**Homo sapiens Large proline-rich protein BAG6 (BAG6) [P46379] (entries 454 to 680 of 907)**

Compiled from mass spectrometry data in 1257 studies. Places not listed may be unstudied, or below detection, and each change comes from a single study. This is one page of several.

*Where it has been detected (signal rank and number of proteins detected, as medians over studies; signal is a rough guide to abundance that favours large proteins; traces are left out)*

- SK-N-SH cells (Homo sapiens with Severe acute respiratory syndrome coronavirus 2)  #1500 of 4600 (1 study)
- SK-OV-3 cells  #1500 of 4400 (4 studies, 1400 to 1700)
- colon cancer cells  #1800 of 6100 (1 study)
- Ishikawa cells  #1700 of 5400 (2 studies, 1500 to 1800)
- skeletal muscle myotubes  #1300 of 3300 (1 study)
- CD4+CCR6+ T cells  #1600 of 5000 (1 study)
- prostate cancer organoids  #1900 of 7100 (1 study)
- 786-O cells  #920 of 1600 (1 study)
- NCI-H929 cells  #2100 of 8500 (1 study)
- white matter  #1400 of 3600 (3 studies, 1100 to 1800)
- Mast97 cells  #2100 of 8700 (1 study)
- UPMM3 cells  #1300 of 3200 (1 study)
- breast cell lines  #1100 of 2300 (1 study)
- prostate tumor xenograft  #880 of 1500 (1 study)
- THP-1 cells  #1500 of 4400 (19 studies, middle half 1100 to 1700)
- luminal progenitor cells  #1700 of 5800 (1 study)
- MAST109 cells  #2100 of 8700 (1 study)
- tonsil  #1600 of 5000 (1 study)
- HFF-1 cells  #1600 of 4700 (4 studies, 1200 to 1800)
- MRC-5 cells (Homo sapiens with Simian adenovirus Y25 with Severe acute respiratory syndrome coronavirus 2)  #1800 of 5900 (1 study)
- transplanted colon organoids  #1600 of 4700 (1 study)
- cerebral cortex  #1700 of 5500 (5 studies, 1200 to 3500)
- HPAC cells  #1100 of 2400 (3 studies, 1000 to 1400)
- microglia  #2000 of 7200 (1 study)
- naive T cells  #1700 of 5400 (1 study)
- astrocytes (Homo sapiens with Severe acute respiratory syndrome coronavirus 2)  #1700 of 5600 (1 study)
- THP-1 macrophages  #1600 of 4800 (8 studies, middle half 1200 to 1700)
- telencephalic organoids  #1800 of 5900 (1 study)
- bone marrow plasma cells  #1700 of 4900 (2 studies, 1100 to 2200)
- vertebra bone marrow  #1700 of 5400 (1 study)
- meninges  #1300 of 3100 (1 study)
- patient-derived glioblastoma cells  #1500 of 4100 (1 study)
- blood platelets  #1200 of 2600 (4 studies, 1100 to 1500)
- subcutaneous adipose tissue  #1500 of 3900 (3 studies, 1100 to 2600)
- KGN cells  #1500 of 4100 (3 studies, 1500 to 1700)
- dermal lymphatic endothelial cells  #1600 of 4600 (1 study)
- SEM cells  #2200 of 8100 (1 study)
- synovial fibroblasts  #1800 of 6000 (1 study)
- Huh7 xenograft tumor (Homo sapiens with Mus musculus)  #1600 of 4400 (1 study)
- placenta barrier model  #2000 of 7000 (1 study)
- ARPE-19 cells  #1900 of 6600 (2 studies, 1500 to 2400)
- epidermis  #1100 of 2300 (3 studies, 580 to 1700)
- brain  #1600 of 4700 (5 studies, 1300 to 1900)
- bone marrow mesenchymal stem cells  #1500 of 4000 (1 study)
- astrocytes (Homo sapiens with Human immunodeficiency virus 1 with Severe acute respiratory syndrome coronavirus 2)  #1800 of 5600 (1 study)
- AML cells  #1900 of 5800 (4 studies, 910 to 2700)
- SUIT-2.028 cells  #1000 of 1700 (1 study)
- parietal cortex  #1500 of 3700 (1 study)
- 92-1 cells  #1300 of 2900 (1 study)
- HFFF2 cells (Homo sapiens with Human betaherpesvirus 5)  #2000 of 6800 (1 study)
- coronary artery endothelial cells  #1700 of 4700 (3 studies, 1600 to 2000)
- HK-2 cells (Homo sapiens with Severe acute respiratory syndrome coronavirus 2)  #1600 of 4300 (1 study)
- dental pulp stem cells  #1600 of 4400 (1 study)
- T cells  #1500 of 3900 (6 studies, 1000 to 2400)
- KCNR cells  #2300 of 8700 (1 study)
- trigeminal ganglion  #1200 of 2300 (1 study)
- lung  #1800 of 5300 (6 studies, 1400 to 2400)
- acute myeloid leukemia cells  #1600 of 4300 (1 study)
- dermal fibroblasts  #1800 of 5300 (8 studies, middle half 1600 to 2600)
- bone marrow  #1500 of 3800 (2 studies, 1200 to 1900)
- DKFZ-BT40 cells  #1900 of 5600 (1 study)
- liver metastasis  #2100 of 7000 (1 study)
- bronchial epithelial cells  #1700 of 4600 (2 studies, 890 to 2500)
- spleen  #1400 of 3200 (1 study)
- iPSC-derived cortical neurons  #1800 of 5500 (2 studies, 1000 to 2700)
- granulosa cells  #1600 of 4000 (4 studies, 1200 to 2100)
- intrahepatic cholangiocarcinoma cell lines  #1300 of 2700 (1 study)
- colon  #1700 of 4400 (6 studies, 690 to 2700)
- SKOV3-IP1 cells  #2000 of 6300 (1 study)
- lung adenocarcinoma cells  #2100 of 7100 (2 studies, 1800 to 2500)
- Huh-7 Lunet cells  #1300 of 2700 (1 study)
- temporal lobe  #1600 of 3800 (1 study)
- memory T cells  #1900 of 5500 (1 study)
- cardiac microtissue  #1500 of 3300 (1 study)
- CD8+ CAR-T cells  #2000 of 6400 (1 study)
- MDA-MB-435 cells  #1200 of 2000 (1 study)
- occipital cortex  #1600 of 3800 (1 study)
- ACH-3P cells  #1300 of 2600 (1 study)
- C1R cells  #1200 of 2200 (1 study)
- kidney cortex  #2000 of 6200 (1 study)
- TIG-3 cells  #2100 of 6700 (1 study)
- SK-MEL-239 cells  #1800 of 4700 (1 study)
- cortical neurons  #1200 of 2200 (1 study)
- midbrain organoids  #1700 of 4400 (2 studies, 810 to 2600)
- exocrine pancreas  #2000 of 5800 (2 studies, 1300 to 2700)
- 1BR3-hTERT cells  #2300 of 7400 (1 study)
- bone marrow leukemic blasts  #1200 of 2200 (1 study)
- gingival crevicular fluid (Homo sapiens with microbial community)  #1300 of 2500 (1 study)
- SUIT-2 cells  #1300 of 2300 (2 studies, 1200 to 1400)
- retinal pigment epithelium  #2200 of 7100 (1 study)
- pericytes  #2100 of 6500 (1 study)
- RPE1 cells  #1600 of 3800 (4 studies, 1300 to 2000)
- cultured breast cell line  #2200 of 6900 (1 study)
- peripheral blood leukemia cells  #2000 of 5600 (3 studies, 1900 to 2100)
- foreskin fibroblasts  #1500 of 3000 (3 studies, 1500 to 1600)
- CFPAC-1 cells  #1200 of 2200 (2 studies, 1200 to 1300)
- HFE145 cells  #1300 of 2400 (1 study)
- iPSC-derived astrocytes  #2200 of 6900 (3 studies, 1200 to 2300)
- rectal cancer  #1700 of 4000 (1 study)
- low-density neutrophils  #1500 of 3200 (1 study)
- CD34+ hematopoietic stem/progenitor cells  #2300 of 7000 (1 study)
- myocardium  #1400 of 2800 (1 study)
- bone marrow mesenchymal progenitor cells  #1600 of 3500 (1 study)
- HMEC-1 cells  #1600 of 3300 (1 study)
- trophectoderm stem cells  #1500 of 3000 (1 study)
- pancreatic tumor  #2500 of 8200 (2 studies, 2400 to 2500)
- Tig120 fibroblasts  #1600 of 3500 (1 study)
- induced regulatory T cells  #1600 of 3500 (1 study)
- Capan-2 cells  #1300 of 2400 (3 studies, 1100 to 1400)
- myoblasts  #1400 of 2700 (2 studies, 1200 to 1600)
- Hs 766T cells  #1300 of 2400 (2 studies, 1300 to 1400)
- jejunal enterocytes  #2200 of 6200 (1 study)
- stem cell-derived cardiomyocyte aggregates  #1700 of 4000 (1 study)
- pancreatic β-like cell spheroids  #1300 of 2400 (1 study)
- ReN-derived astrocytes  #1300 of 2300 (1 study)
- AMO-1 cells  #1700 of 3900 (2 studies, 1700 to 1800)
- cancer-associated fibroblasts  #2300 of 6700 (2 studies, 2000 to 2600)
- limbal epithelial stem cells  #1800 of 4100 (1 study)
- keratinocytes  #1800 of 4100 (6 studies, 1300 to 2500)
- OCI-AML3 cells  #1900 of 4300 (3 studies, 1200 to 2000)
- cerebellum  #1700 of 3500 (4 studies, 1600 to 1800)
- myoblasts (Homo sapiens with Zika virus)  #1600 of 3300 (1 study)
- pancreatic stroma  #2100 of 5300 (1 study)
- right atrium  #2000 of 5200 (2 studies, 1800 to 2300)
- internal thoracic artery endothelial cells  #1600 of 3000 (1 study)
- IMR-32 cells  #1600 of 3200 (1 study)
- heart left ventricle  #2100 of 5500 (3 studies, 1500 to 2200)
- thrombus  #1400 of 2300 (1 study)
- H1975 cells  #1600 of 3000 (1 study)
- OV231 cells  #2400 of 7200 (1 study)
- mesangial cells  #2400 of 6800 (1 study)
- glioblastoma tumor  #1600 of 3100 (1 study)
- olfactory bulb  #1500 of 2700 (1 study)
- CD3+ T cells  #1600 of 3100 (1 study)
- conventional CD4+ T cells  #1600 of 3000 (1 study)
- left atrium  #2100 of 5300 (1 study)
- HFFF-TERT fibroblasts  #2400 of 6900 (2 studies, 2200 to 2600)
- left ventricle  #2000 of 5000 (5 studies, 1600 to 2400)
- regulatory T cells  #1600 of 3100 (1 study)
- HFFF-TERT fibroblasts (Homo sapiens with Vaccinia virus)  #2400 of 6900 (2 studies, 2200 to 2600)
- kidney  #1700 of 3600 (6 studies, 1300 to 2400)
- synovial membrane  #2400 of 7000 (1 study)
- nasal epithelium ALI culture  #1900 of 4300 (1 study)
- endometrium  #1800 of 4000 (1 study)
- hTERT-BJ-5ta fibroblasts  #1400 of 2300 (1 study)
- peripheral blood AML blasts  #2200 of 5500 (1 study)
- olfactory neuroepithelial cells  #1600 of 2900 (1 study)
- skin  #1700 of 3600 (8 studies, middle half 1500 to 1900)
- colorectal tumor  #1900 of 4000 (5 studies, 1800 to 2200)
- KM12L4a cells  #2200 of 5600 (1 study)
- colon mucosa  #1900 of 4200 (3 studies, 1500 to 2200)
- MKN45 cells  #1400 of 2400 (1 study)
- bone marrow mesenchymal stromal cells  #2000 of 4800 (2 studies, 2000 to 2100)
- neuroepithelial stem cells  #1700 of 3200 (1 study)
- A549 cells (Homo sapiens with Influenza A virus)  #2500 of 7100 (4 studies, 1400 to 3000)
- breast  #2400 of 6600 (2 studies, 2200 to 2600)
- fibroblasts (Homo sapiens with human cytomegalovirus)  #2400 of 6600 (1 study)
- pancreatic ductal adenocarcinoma xenograft (Homo sapiens with Mus musculus)  #1600 of 2800 (1 study)
- AML blasts  #2100 of 5000 (1 study)
- AGS cells  #2200 of 5300 (3 studies, 1200 to 2500)
- SF188 cells  #1600 of 2800 (1 study)
- PC-3 and PC-3M cells  #1500 of 2600 (1 study)
- placental villi (Homo sapiens with Zika virus)  #1700 of 3200 (1 study)
- nasal epithelium ALI culture (Homo sapiens with Severe acute respiratory syndrome coronavirus 2)  #2000 of 4300 (1 study)
- bile duct  #2000 of 4600 (1 study)
- hepatocytes  #2000 of 4300 (6 studies, 1400 to 2500)
- nasal mucosa  #1900 of 4000 (1 study)
- liver  #2100 of 4700 (17 studies, middle half 1800 to 2800)
- PANC-1 and stellate cell co-culture  #1400 of 2000 (1 study)
- skin fibroblasts  #2000 of 4300 (8 studies, middle half 1300 to 2400)
- metastatic pancreatic ductal adenocarcinoma tumor  #2500 of 7000 (1 study)
- HFFF-TERT fibroblasts (Homo sapiens with Human betaherpesvirus 5)  #2600 of 7000 (2 studies, 1800 to 3300)
- monocytes (Homo sapiens with Zika virus)  #1600 of 2800 (1 study)
- esophageal epithelium  #1500 of 2500 (1 study)
- LS174T cells  #2100 of 4700 (2 studies, 930 to 3300)
- fibroblasts  #2500 of 6800 (5 studies, 1800 to 3200)
- iPSC-derived endothelial cells  #2500 of 6700 (1 study)
- iPSC-derived macrophages  #2200 of 5300 (3 studies, 1700 to 3200)
- iPSC-derived microglia  #2500 of 6700 (2 studies, 2100 to 2900)
- thyroid gland  #2000 of 4100 (2 studies, 1400 to 2500)
- iPSC-derived retinal pigment epithelium  #2700 of 7600 (1 study)
- OKF6/TERT1 cells  #2000 of 4100 (1 study)
- HSMM-C3 cells  #2000 of 4100 (1 study)
- valve interstitial cells  #2700 of 7600 (1 study)
- epithelial cells  #1700 of 2900 (1 study)
- HFF-1 cells (Homo sapiens with Monkeypox virus)  #1700 of 3000 (1 study)
- articular chondrocytes  #2700 of 7200 (1 study)
- fibroblasts (Homo sapiens with Murine respirovirus)  #2700 of 7300 (1 study)
- MRC-5 cells  #2200 of 4700 (2 studies, 1800 to 2500)
- meibomian gland carcinoma cells  #1900 of 3800 (1 study)
- SK-HEP-1 cells  #1900 of 3600 (1 study)
- differentiated neurons  #1800 of 3200 (1 study)
- paraganglioma  #1900 of 3500 (1 study)
- KM12 cells  #2300 of 5500 (2 studies, 2000 to 2700)
- iPSC-derived midbrain dopaminergic neurons  #2600 of 6800 (2 studies, 2500 to 2700)
- bronchoalveolar lavage fluid  #2100 of 4600 (1 study)
- ovarian carcinoma  #2100 of 4400 (1 study)
- cardiac organoids  #2300 of 5200 (2 studies, 2000 to 2600)
- MKN cells  #1500 of 2200 (1 study)
- leukemic stem/progenitor cells  #2800 of 7800 (1 study)
- HepaRG cells  #1500 of 2200 (1 study)
- monocyte-derived dendritic cells  #1500 of 2100 (1 study)
- RH36 cells  #2100 of 4300 (1 study)
- IMR-90 cells  #2800 of 7500 (1 study)
- primary hepatocytes  #2400 of 5400 (2 studies, 2300 to 2500)
- high-grade glioma  #2200 of 4600 (1 study)
- frontal lobe  #1800 of 3000 (1 study)
- SCC-25 cells  #1900 of 3300 (1 study)
- HFFF2 cells  #2700 of 6700 (1 study)
- BT40 cells  #2200 of 4600 (1 study)
- monocytes  #1800 of 3000 (3 studies, 1700 to 1800)
- placental villi  #1900 of 3200 (1 study)
- blood neutrophils  #2100 of 4000 (6 studies, 1400 to 2500)
- dorsolateral prefrontal cortex  #1800 of 2800 (1 study)
- brown adipocytes  #1800 of 3100 (1 study)
- cortical plate  #1700 of 2600 (1 study)
- ventricular zone  #1700 of 2600 (1 study)
- neutrophils  #1800 of 3000 (4 studies, 610 to 2300)
- fibroblasts (Homo sapiens with Human betaherpesvirus 5)  #2800 of 6900 (1 study)
- circulating osteoprogenitor cells  #1800 of 2900 (1 study)
- mobilized peripheral blood CD34+ cells  #3100 of 8300 (1 study)
- exocrine pancreas parenchyma  #1700 of 2500 (1 study)
- CD8+ T cell clones  #1800 of 2800 (1 study)
- interventricular septum  #2500 of 5400 (1 study)
- HFFF-TERT fibroblasts (Homo sapiens with human cytomegalovirus)  #2900 of 7300 (1 study)
- neurons  #2600 of 5800 (1 study)
- teratoma  #2000 of 3400 (1 study)